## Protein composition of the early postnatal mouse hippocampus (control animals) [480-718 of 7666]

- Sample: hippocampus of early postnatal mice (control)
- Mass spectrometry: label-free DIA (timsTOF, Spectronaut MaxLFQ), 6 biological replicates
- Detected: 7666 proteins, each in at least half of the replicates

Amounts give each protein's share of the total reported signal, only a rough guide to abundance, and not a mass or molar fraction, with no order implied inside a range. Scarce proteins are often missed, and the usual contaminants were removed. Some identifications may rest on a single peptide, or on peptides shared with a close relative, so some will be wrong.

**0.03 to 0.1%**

| gene | accession | protein name |
| --- | --- | --- |
| Abr | Q5SSL4 | Active breakpoint cluster region-related protein |
| Acaca | Q5SWU9 | Acetyl-CoA carboxylase 1 |
| Acat2 | Q8CAY6 | Acetyl-CoA acetyltransferase, cytosolic |
| Aco1 | P28271 | Cytoplasmic aconitate hydratase |
| Acsbg1 | Q99PU5 | Long-chain-fatty-acid--CoA ligase ACSBG1 |
| Acsl6 | Q5ICG5 | Long chain acyl-CoA synthetase 6 isoform 3 |
| Acta2 | P62737 | Actin, aortic smooth muscle |
| Actr1a | P61164 | Alpha-centractin |
| Ahcyl2 | Q68FL4 | Putative adenosylhomocysteinase 3 |
| Akr1a1 | Q9JII6 | Aldo-keto reductase family 1 member A1 |
| Alcam | E9Q3Q6 | Activated leukocyte cell adhesion molecule |
| Aldh6a1 | Q9EQ20 | Methylmalonate-semialdehyde/malonate-semialdehyde dehydrogenase [acylating], mitochondrial |
| Anp32a | O35381 | Acidic leucine-rich nuclear phosphoprotein 32 family member A |
| Ap1b1 | O35643 | AP-1 complex subunit beta-1 |
| Ap3d1 | O54774 | AP-3 complex subunit delta-1 |
| Arhgap1 | A2AH25 | Rho GTPase-activating protein 1 |
| Arpc1a | Q9R0Q6 | Actin-related protein 2/3 complex subunit 1A |
| Asrgl1 | Q8C0M9 | Isoaspartyl peptidase/L-asparaginase |
| Atp1b2 | P14231 | Sodium/potassium-transporting ATPase subunit beta-2 |
| Atp2b4 | E9Q828 | Calcium-transporting ATPase |
| Atp5f1d | Q9D3D9 | ATP synthase F(1) complex subunit delta, mitochondrial |
| Atp6v1e1 | P50518 | V-type proton ATPase subunit E 1 |
| Atxn10 | P28658 | Ataxin-10 |
| Baiap2 | Q8BKX1 | BAR/IMD domain-containing adapter protein 2 |
| C1qbp | Q8R5L1 | Complement component 1 Q subcomponent-binding protein, mitochondrial |
| Ca2 | P00920 | Carbonic anhydrase 2 |
| Cadm2 | Q8BLQ9 | Cell adhesion molecule 2 |
| Cap1 | P40124 | Adenylyl cyclase-associated protein 1 |
| Cap2 | Q9CYT6 | Adenylyl cyclase-associated protein 2 |
| Caskin1 | Q6P9K8 | Caskin-1 |
| Cd200 | O54901 | OX-2 membrane glycoprotein |
| Cdh2 | P15116 | Cadherin-2 |
| Chl1 | P70232 | Neural cell adhesion molecule L1-like protein |
| Cltb | Q6IRU5 | Clathrin light chain B |
| Cndp2 | Q9D1A2 | Cytosolic non-specific dipeptidase |
| Coro1c | Q9WUM4 | Coronin-1C |
| Cotl1 | Q9CQI6 | Coactosin-like protein |
| Cox7a2 | P48771 | Cytochrome c oxidase subunit 7A2, mitochondrial |
| Cpe | Q00493 | Carboxypeptidase E |
| Cplx1 | P63040 | Complexin-1 |
| Cse1l | Q9ERK4 | Exportin-2 |
| Ctbp1 | A0A0J9YU62 | C-terminal-binding protein 1 |
| Ctsd | P18242 | Cathepsin D |
| Cttn | Q60598 | Src substrate cortactin |
| Cxadr | P97792 | Coxsackievirus and adenovirus receptor homolog |
| Cyb5r3 | Q9DCN2 | NADH-cytochrome b5 reductase 3 |
| Cyrib | Q921M7 | CYFIP-related Rac1 interactor B |
| Dcx | O88809 | Neuronal migration protein doublecortin |
| Ddost | O54734 | Dolichyl-diphosphooligosaccharide--protein glycosyltransferase 48 kDa subunit |
| Ddt | O35215 | D-dopachrome decarboxylase |
| Ddx17 | Q501J6 | Probable ATP-dependent RNA helicase DDX17 |
| Dlg1 | E9Q9H0 | Disks large homolog 1 |
| Dlg3 | Q52KF7 | Disks large homolog 3 |
| Dlst | Q9D2G2 | Dihydrolipoyllysine-residue succinyltransferase component of 2-oxoglutarate dehydrogenase complex, mitochondrial |
| Dnaja1 | P63037 | DnaJ homolog subfamily A member 1 |
| Dst | S4R1P5 | Dystonin |
| Eef1a2 | P62631 | Elongation factor 1-alpha 2 |
| Eef1b | O70251 | Elongation factor 1-beta |
| Eif3c | Q8R1B4 | Eukaryotic translation initiation factor 3 subunit C |
| Eif5a | P63242 | Eukaryotic translation initiation factor 5A-1 |
| Elavl2 | B1AXZ4 | ELAV-like protein |
| Eprs1 | Q8CGC7 | Bifunctional glutamate/proline--tRNA ligase |
| Eps15l1 | Q60902 | Epidermal growth factor receptor substrate 15-like 1 |
| Erc1 | V9GWT6 | ELKS/Rab6-interacting/CAST family member 1 |
| Erp29 | P57759 | Endoplasmic reticulum resident protein 29 |
| Farp1 | F8VPU2 | FERM, ARHGEF and pleckstrin domain-containing protein 1 |
| Farsb | Q9WUA2 | Phenylalanine--tRNA ligase beta subunit |
| Fus | P56959 | RNA-binding protein FUS |
| Gars1 | Q9CZD3 | Glycine--tRNA ligase |
| Gcn1 | E9PVA8 | Stalled ribosome sensor GCN1 |
| Git1 | Q68FF6 | ARF GTPase-activating protein GIT1 |
| Glo1 | Q9CPU0 | Lactoylglutathione lyase |
| Glrx3 | Q9CQM9 | Glutaredoxin-3 |
| Gnai1 | B2RSH2 | Guanine nucleotide-binding protein G(i) subunit alpha-1 |
| Gnas | A0A571BEI3 | Guanine nucleotide-binding protein G(s) subunit alpha isoforms short |
| Gng2 | P63213 | Guanine nucleotide-binding protein G(I)/G(S)/G(O) subunit gamma-2 |
| Gria1 | P23818 | Glutamate receptor 1 |
| Gsk3b | E9QAQ5 | Glycogen synthase kinase-3 beta |
| Gstm5 | P48774 | Glutathione S-transferase Mu 5 |
| Gsto1 | O09131 | Glutathione S-transferase omega-1 |
| Gstp1 | P19157 | Glutathione S-transferase P 1 |
| Hadha | Q8BMS1 | Trifunctional enzyme subunit alpha, mitochondrial |
| Hnrnpul2 | Q00PI9 | Heterogeneous nuclear ribonucleoprotein U-like protein 2 |
| Hp1bp3 | Q3TEA8 | Heterochromatin protein 1-binding protein 3 |
| Hras | Q61411 | GTPase HRas |
| Hyou1 | Q9JKR6 | Hypoxia up-regulated protein 1 |
| Iars1 | Q8BU30 | Isoleucine--tRNA ligase, cytoplasmic |
| Impa1 | Q924B0 | Inositol-1-monophosphatase |
| Ipo5 | Q8BKC5 | Importin-5 |
| Iqsec1 | A0A1D5RM83 | IQ motif and SEC7 domain-containing protein 1 |
| Khsrp | Q3U0V1 | Far upstream element-binding protein 2 |
| Kif1a | A0A087WQE8 | Kinesin-like protein KIF1A |
| Lars1 | Q8BMJ2 | Leucine--tRNA ligase, cytoplasmic |
| Lasp1 | Q61792 | LIM and SH3 domain protein 1 |
| Letm1 | Q9Z2I0 | Mitochondrial proton/calcium exchanger protein |
| Lmnb1 | P14733 | Lamin-B1 |
| Map1lc3b | Q9CQV6 | Microtubule-associated protein 1 light chain 3 beta |
| Mapre1 | Q61166 | Microtubule-associated protein RP/EB family member 1 |
| Marcks | P26645 | Myristoylated alanine-rich C-kinase substrate |
| Me1 | P06801 | NADP-dependent malic enzyme |
| Mtatp8 | P03930 | ATP synthase F(0) complex subunit 8 |
| Myef2 | A2ATP6 | Myelin expression factor 2 |
| Myl6 | Q60605 | Myosin light polypeptide 6 |
| Nap1l1 | P28656 | Nucleosome assembly protein 1-like 1 |
| Nars1 | Q8BP47 | Asparagine--tRNA ligase, cytoplasmic |
| Ndrg3 | Q8VCV2 | N-myc downstream-regulated gene 3 protein |
| Ndufa13 | Q9ERS2 | NADH dehydrogenase [ubiquinone] 1 alpha subcomplex subunit 13 |
| Ndufb10 | Q9DCS9 | NADH dehydrogenase [ubiquinone] 1 beta subcomplex subunit 10 |
| Ndufv2 | Q9D6J6 | NADH dehydrogenase [ubiquinone] flavoprotein 2, mitochondrial |
| Necap1 | Q9CR95 | Adaptin ear-binding coat-associated protein 1 |
| Negr1 | Q80Z24 | Neuronal growth regulator 1 |
| Neo1 | E9QK04 | Neogenin |
| Nipsnap1 | O55125 | Protein NipSnap homolog 1 |
| Nsfl1c | Q9CZ44 | NSFL1 cofactor p47 |
| Nt5dc3 | Q3UHB1 | 5'-nucleotidase domain-containing protein 3 |
| Oat | P29758 | Ornithine aminotransferase, mitochondrial |
| Ogdhl | B2RXT3 | Oxoglutarate dehydrogenase (succinyl-transferring) |
| Ogt | Q8CGY8 | UDP-N-acetylglucosamine--peptide N-acetylglucosaminyltransferase 110 kDa subunit |
| Ola1 | Q9CZ30 | Obg-like ATPase 1 |
| Oxr1 | Q4KMM3 | Oxidation resistance protein 1 |
| Pak3 | Q61036 | Serine/threonine-protein kinase PAK 3 |
| Palm | Q9Z0P4 | Paralemmin-1 |
| Pals2 | Q9JLB0 | Protein PALS2 |
| Pdxp | P60487 | Chronophin |
| Pgam2 | O70250 | Phosphoglycerate mutase 2 |
| Pgd | Q9DCD0 | 6-phosphogluconate dehydrogenase, decarboxylating |
| Pgm1 | Q9D0F9 | Phosphoglucomutase-1 |
| Phyhipl | Q8BGT8 | Phytanoyl-CoA hydroxylase-interacting protein-like |
| Pi4ka | E9Q3L2 | Phosphatidylinositol 4-kinase alpha |
| Picalm | Q7M6Y3 | Phosphatidylinositol-binding clathrin assembly protein |
| Pitpna | P53810 | Phosphatidylinositol transfer protein alpha isoform |
| Pld3 | O35405 | 5'-3' exonuclease PLD3 |
| Plxna1 | P70206 | Plexin-A1 |
| Ppfia2 | B8QI34 | Liprin-alpha-2 |
| Ppfia3 | P60469 | Liprin-alpha-3 |
| Ppid | Q9CR16 | Peptidyl-prolyl cis-trans isomerase D |
| Ppp1r7 | Q3UM45 | Protein phosphatase 1 regulatory subunit 7 |
| Ppp1r9b | Q6R891 | Neurabin-2 |
| Prkar2b | P31324 | cAMP-dependent protein kinase type II-beta regulatory subunit |
| Prkca | Q4VA93 | Protein kinase C |
| Prkcb | P68404 | Protein kinase C beta type |
| Prkce | P16054 | Protein kinase C epsilon type |
| Psat1 | Q99K85 | Phosphoserine aminotransferase |
| Psd3 | Q2PFD7 | PH and SEC7 domain-containing protein 3 |
| Psma5 | Q9Z2U1 | Proteasome subunit alpha type-5 |
| Psma6 | Q9QUM9 | Proteasome subunit alpha type-6 |
| Psma7 | Q9Z2U0 | Proteasome subunit alpha type-7 |
| Psmc3 | O88685 | 26S proteasome regulatory subunit 6A |
| Psmc6 | P62334 | 26S proteasome regulatory subunit 10B |
| Psmd1 | Q3TXS7 | 26S proteasome non-ATPase regulatory subunit 1 |
| Psmd11 | Q8BG32 | 26S proteasome non-ATPase regulatory subunit 11 |
| Psmd6 | Q99JI4 | 26S proteasome non-ATPase regulatory subunit 6 |
| Ptpa | P58389 | Serine/threonine-protein phosphatase 2A activator |
| Ptprd | G3UY75 | Protein-tyrosine-phosphatase |
| Ptprs | B0V2N1 | Receptor-type tyrosine-protein phosphatase S |
| Pura | P42669 | Transcriptional activator protein Pur-alpha |
| Rab10 | P61027 | Ras-related protein Rab-10 |
| Rab14 | Q91V41 | Ras-related protein Rab-14 |
| Rab2b | P59279 | Ras-related protein Rab-2B |
| Rab3c | P62823 | Ras-related protein Rab-3C |
| Rap1a | P62835 | Ras-related protein Rap-1A |
| Rbmxl1 | Q91VM5 | RNA binding motif protein, X-linked-like-1 |
| Rdx | P26043 | Radixin |
| Relch | E9QM90 | RAB11-binding protein RELCH |
| Rock2 | F8VPK5 | Rho-associated protein kinase |
| Rpl11 | Q9CXW4 | Large ribosomal subunit protein uL5 |
| Rpl13 | P47963 | Large ribosomal subunit protein eL13 |
| Rpl14 | Q9CR57 | Large ribosomal subunit protein eL14 |
| Rpl15 | Q9CZM2 | Large ribosomal subunit protein eL15 |
| Rpl22 | P67984 | Large ribosomal subunit protein eL22 |
| Rpl23a | P62751 | Large ribosomal subunit protein uL23 |
| Rpl3 | P27659 | Large ribosomal subunit protein uL3 |
| Rps2 | P25444 | Small ribosomal subunit protein uS5 |
| Rps6 | P62754 | Small ribosomal subunit protein eS6 |
| Ryr2 | E9Q401 | Ryanodine receptor 2 |
| Scamp5 | Q9JKD3 | Secretory carrier-associated membrane protein 5 |
| Sfpq | Q8VIJ6 | Splicing factor, proline- and glutamine-rich |
| Sgip1 | Q8VD37 | SH3-containing GRB2-like protein 3-interacting protein 1 |
| Sh3bgrl | Q9JJU8 | Adapter Sh3bgrl |
| Sh3glb2 | A2AWI7 | Endophilin-B2 |
| Sirt2 | Q8VDQ8 | NAD-dependent protein deacetylase sirtuin-2 |
| Skp1 | Q9WTX5 | S-phase kinase-associated protein 1 |
| Slc12a5 | Q91V14 | Solute carrier family 12 member 5 |
| Slc8a2 | Q8K596 | Sodium/calcium exchanger 2 |
| Snca | O55042 | Alpha-synuclein |
| Sod2 | P09671 | Superoxide dismutase [Mn], mitochondrial |
| Srgap2 | Q91Z67 | SLIT-ROBO Rho GTPase-activating protein 2 |
| Srgap3 | F8VPQ4 | SLIT-ROBO Rho GTPase-activating protein 3 |
| Srsf3 | P84104 | Serine/arginine-rich splicing factor 3 |
| St13 | Q99L47 | Hsc70-interacting protein |
| Stx1a | O35526 | Syntaxin-1A |
| Sucla2 | Q9Z2I9 | Succinate--CoA ligase [ADP-forming] subunit beta, mitochondrial |
| Syncrip | Q7TMK9 | Heterogeneous nuclear ribonucleoprotein Q |
| Syngr1 | O55100 | Synaptogyrin-1 |
| Syngr3 | Q8R191 | Synaptogyrin-3 |
| Syp | Q62277 | Synaptophysin |
| Tardbp | Q8BLD4 | TAR DNA-binding protein 43 |
| Tomm70 | Q9CZW5 | Mitochondrial import receptor subunit TOM70 |
| Trim2 | Q9ESN6 | Tripartite motif-containing protein 2 |
| Trim28 | Q62318 | Transcription intermediary factor 1-beta |
| Ube2o | Q6ZPJ3 | (E3-independent) E2 ubiquitin-conjugating enzyme UBE2O |
| Vapa | Q9WV55 | Vesicle-associated membrane protein-associated protein A |
| Vcl | Q64727 | Vinculin |
| Wasf1 | Q8R5H6 | Actin-binding protein WASF1 |
| Znf148 | Q61624 | Zinc finger protein 148 |

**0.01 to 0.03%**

| gene | protein id | protein name |
| --- | --- | --- |
| Actn1 | A1BN54 | Alpha actinin 1a |
| Actr3b | Q641P0 | Actin-related protein 3B |
| Ahcy | P50247 | Adenosylhomocysteinase |
| Akr1b1 | P45376 | Aldo-keto reductase family 1 member B1 |
| Atic | Q9CWJ9 | Bifunctional purine biosynthesis protein ATIC |
| Blmh | Q8R016 | Bleomycin hydrolase |
| Eif3b | Q8JZQ9 | Eukaryotic translation initiation factor 3 subunit B |
| Flna | Q8BTM8 | Filamin-A |
| Flot2 | Q60634 | Flotillin-2 |
| Hars1 | Q61035 | Histidine--tRNA ligase, cytoplasmic |
| Hectd4 | E9Q2E4 | HECT domain E3 ubiquitin protein ligase 4 |
| Hspa1a | Q61696 | Heat shock 70 kDa protein 1A |
| Huwe1 | Q7TMY8 | E3 ubiquitin-protein ligase HUWE1 |
| Ide | Q8CGB9 | Insulin-degrading enzyme |
| Lonp1 | Q8CGK3 | Lon protease homolog, mitochondrial |
| Maoa | Q64133 | Amine oxidase [flavin-containing] A |
| Mgst3 | Q9CPU4 | Glutathione S-transferase 3, mitochondrial |
| Mtcl3 | Q6NZL0 | Microtubule cross-linking factor 3 |
| Mthfd1 | Q922D8 | C-1-tetrahydrofolate synthase, cytoplasmic |
| Ndufa12 | Q7TMF3 | NADH dehydrogenase [ubiquinone] 1 alpha subcomplex subunit 12 |
| Pa2g4 | P50580 | Proliferation-associated protein 2G4 |
| Plp1 | P60202 | Myelin proteolipid protein |
| Psma1 | Q9R1P4 | Proteasome subunit alpha type-1 |
| Psmc1 | P62192 | 26S proteasome regulatory subunit 4 |
| Psmd3 | P14685 | 26S proteasome non-ATPase regulatory subunit 3 |
| Rars1 | Q9D0I9 | Arginine--tRNA ligase, cytoplasmic |
| Rasal1 | Q9Z268 | RasGAP-activating-like protein 1 |
| Rpl26 | P61255 | Large ribosomal subunit protein uL24 |
| Rpn2 | Q9DBG6 | Dolichyl-diphosphooligosaccharide--protein glycosyltransferase subunit 2 |
| Septin9 | Q80UG5 | Septin-9 |
| Shank1 | D3YZU5 | SH3 and multiple ankyrin repeat domains protein 1 |
| Shank2 | Q80Z38 | SH3 and multiple ankyrin repeat domains protein 2 |
| Trim3 | Q9R1R2 | Tripartite motif-containing protein 3 |
| Wars1 | P32921 | Tryptophan--tRNA ligase, cytoplasmic |